**Cer 18:1;O2/19:0**

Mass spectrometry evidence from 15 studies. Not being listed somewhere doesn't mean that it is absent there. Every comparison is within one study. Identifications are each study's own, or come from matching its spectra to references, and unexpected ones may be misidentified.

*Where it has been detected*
blood plasma (Homo sapiens) | 2 studies
lung (Mus musculus) | 2 studies
head (Drosophila melanogaster) | 1 study
aortic valve (Homo sapiens) | 1 study
brain (Mesocricetus auratus) | 1 study
heart (Mus musculus) | 1 study
adrenal gland (Mus musculus) | 1 study
skeletal muscle (Mus musculus) | 1 study
cecum (Mus musculus with Bacteroides thetaiotaomicron) | 1 study
lung (Mus musculus with Mycobacterium tuberculosis) | 1 study
liver (Mus musculus) | 1 study
liver tumor (Mus musculus) | 1 study
blood plasma (Mus musculus) | 1 study
feces (microbial community with Homo sapiens) | 1 study

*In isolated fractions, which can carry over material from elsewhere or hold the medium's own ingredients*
heart, mitochondria (Mus musculus) | 1 study
skeletal muscle, mitochondria (Mus musculus) | 1 study

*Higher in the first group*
calcific vs mildly diseased section — tricuspid aortic valve tissue from female patients with fibro-calcific aortic valve disease — 2.3x (n=6)
calcific vs mildly diseased section — tricuspid aortic valve tissue from male patients with fibro-calcific aortic valve disease — 1.5x (n=8)

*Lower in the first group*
dnPI3K transgene (homozygous) vs non-transgenic, males — atria of approximately 20-week-old male FVB/N mice — 1.7x (n=7)
SPT knockout B. thetaiotaomicron vs wild-type B. thetaiotaomicron colonization — caecal samples of germ-free C57BL/6 mice colonized with Bacteroides thetaiotaomicron — 6800x (n=6)
12 weeks after Mycobacterium tuberculosis infection vs uninfected — lung of adult female BALB/c mice — 1.6x (n=5)